## Polr2f (DNA-directed RNA polymerases I, II, and III subunit RPABC2), Mus musculus

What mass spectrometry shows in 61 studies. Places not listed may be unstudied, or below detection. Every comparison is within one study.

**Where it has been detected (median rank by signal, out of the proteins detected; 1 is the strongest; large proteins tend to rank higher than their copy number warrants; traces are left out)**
  intestinal crypts; #910 of 4100 (1 study)
  small cell lung cancer cells; #1100 of 5700 (1 study)
  ovary; #1400 of 7900 (1 study)
  primary myoblasts; #1300 of 6000 (1 study)
  CD4+ T cells; #1500 of 7400 (3 studies, 590 to 2500)
  bone marrow inflammatory monocytes; #1400 of 6700 (1 study)
  blastocyst; #1300 of 5200 (2 studies, 720 to 2000)
  immortalized bone marrow-derived macrophages; #1300 of 4900 (2 studies, 600 to 2100)
  mast cells; #1700 of 6600 (1 study)
  BMA3.1A7 cells; #1700 of 5500 (1 study)
  IMG microglial cells; #2300 of 7700 (2 studies, 2200 to 2500)
  CD8+ T cells; #2300 of 6700 (5 studies, 1300 to 4000)
  embryonic fibroblasts; #2500 of 6900 (6 studies, 800 to 4900)
  kidney glomerulus; #2900 of 8800 (1 study)
  pluripotent stem cells; #2600 of 7000 (1 study)
  skeletal muscle; #2300 of 5100 (2 studies, 1800 to 2700)
  T cells; #2800 of 7400 (1 study)
  thymus; #3000 of 7900 (2 studies, 2500 to 3500)
  Th17 cells; #2700 of 6000 (1 study)
  RAW264.7 cells; #2600 of 5700 (2 studies, 2200 to 3100)
  lung; #3300 of 8800 (2 studies, 2700 to 3900)
  microglia; #3200 of 8500 (2 studies, 2500 to 4000)
  skin fibroblasts; #2700 of 5400 (1 study)
  somites; #3200 of 7500 (1 study)
  spinal cord macrophages; #3500 of 8400 (1 study)
  embryo head; #3400 of 7400 (1 study)
  anterior presomitic mesoderm; #3600 of 7500 (1 study)
  glomerulus; #3600 of 7400 (2 studies, 3100 to 4100)
  gonadal white adipocytes; #3700 of 7600 (1 study)
  kidney medullary cells; #2900 of 4200 (1 study)
  T-cell blasts; #2900 of 4100 (1 study)
  mIMCD-3 cells; #3100 of 4700 (1 study)
  testis; #4400 of 8900 (2 studies, 4300 to 4400)
  heart; #3700 of 6000 (2 studies, 3300 to 4100)
  posterior presomitic mesoderm; #4200 of 7400 (1 study)
  bone marrow-derived macrophages; #3900 of 6400 (2 studies, 3100 to 4800)
  spermatocytes; #4300 of 7000 (1 study)
  brain; #4600 of 7800 (3 studies, 4200 to 5900)
  J774A.1 cells; #4100 of 5900 (1 study)
  round spermatids; #4600 of 7000 (1 study)
  spermatogonia; #4700 of 7300 (1 study)

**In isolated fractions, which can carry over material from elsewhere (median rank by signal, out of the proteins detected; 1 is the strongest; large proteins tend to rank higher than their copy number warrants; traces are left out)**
  cancer-associated fibroblasts, culture medium; #760 of 3400 (1 study)
  embryonic stem cells, nucleus; #1700 of 6700 (1 study)
  kidney, nuclear extract; #1900 of 7200 (1 study)

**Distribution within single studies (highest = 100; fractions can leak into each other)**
  morula 100, blastocyst 85, 8-cell embryo 73, 4-cell embryo 58, down to MII oocytes 16
  fractions of neural stem cells: nucleus 100, cytosol 62, whole 45

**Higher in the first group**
  B cells purified from lymph nodes of adult C57BL/6 mice | anti-CD40 (40 h) vs naive | quantified only in CD40 (n=3)
  B cells purified from lymph nodes of adult C57BL/6 mice | anti-CD40 + IL-4 (40 h) vs naive | quantified only in CD40 + IL-4 (n=3)
  B cells purified from lymph nodes of adult C57BL/6 mice | anti-IgM (40 h) vs naive | quantified only in IgM (n=3)
  B cells purified from lymph nodes of adult C57BL/6 mice | anti-IgM + anti-CD40 + IL-4 (40 h) vs naive | quantified only in IgM + CD40 + IL-4 (n=3)
  B cells purified from lymph nodes of adult C57BL/6 mice | anti-IgM + IL-4 (40 h) vs naive | quantified only in IgM + IL-4 (n=3)
  mouse embryonic fibroblasts and early iPSC colonies during reprogramming with Yamanaka factors | CYLD-deficient vs wild-type, day 4 of reprogramming | 1.9-fold (n=3)
  immortalized mouse macrophages (wild type) | LPS (6 h) vs untreated | 2.2-fold (n=3)
  immortalized mouse macrophages (wild type) | LPS (24 h) vs untreated | 1.8-fold (n=3)
  immortalized mouse macrophages with CRISPR MARCKS knockout | LPS (6 h) vs untreated, in MARCKS knockout cells | 2.4-fold (n=3)
  immortalized mouse macrophages with CRISPR MARCKS knockout | LPS (24 h) vs untreated, in MARCKS knockout cells | 2.1-fold (n=3)
  cultured primary mouse mast cells | IL-4 vs untreated | 1.8-fold (n=4)
  cultured primary mouse mast cells | IgE and IL-4 vs untreated | 1.8-fold (n=4)
  cultured primary mouse mast cells | IL-4 and IL-33 vs untreated | 1.8-fold (n=4)
  preosteoclasts derived from mouse bone marrow cells cultured with M-CSF | RANKL vs no RANKL, both with M-CSF and arginine | quantified only in RANKL + Arg (n=4)

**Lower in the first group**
  splenic follicular B cells from mice, sorted and activated in culture with anti-IgM and IL-4 for 24 h | Myc knockout vs control | 1.9-fold (n=3)
  mouse EPP2 pancreatic cancer cells with doxycycline-induced Cas9 | Ctu1 knockout vs control, both with 50 nM rapamycin | 1.6-fold (n=5)
  mouse EPP2 pancreatic cancer cells with doxycycline-induced Cas9 | Elp3 knockout vs control, both with 50 nM rapamycin | 1.8-fold (n=5)
  mouse EPP2 pancreatic cancer cells with doxycycline-induced Cas9 | 50 nM rapamycin (40 h) vs DMSO in Ctu1 knockout cells | 1.7-fold (n=5)
  mouse EPP2 pancreatic cancer cells with doxycycline-induced Cas9 | 50 nM rapamycin (40 h) vs DMSO in Elp3 knockout cells | 1.7-fold (n=5)
  kidney of C57BL/6J mice | 4 weeks vs 1 week of age | 1.9-fold (n=10)
  mouse kidney medullary (KM) cells | ethanol vs untreated, in wild-type cells | quantified only in WT untreated (n=3)
  back skin of adult mice | zileuton vs vehicle gel, both with imiquimod | 1.6-fold (n=6)

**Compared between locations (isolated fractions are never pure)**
  Mus musculus | brain capillary fraction vs whole brain lysate | 2.2-fold higher (n=4)
  Mus musculus nuclear extract | kidney vs liver, ZT4 | 1.9-fold higher (n=3)
  mouse neural stem cells | nucleus vs whole cell input | 2.2-fold higher (n=4)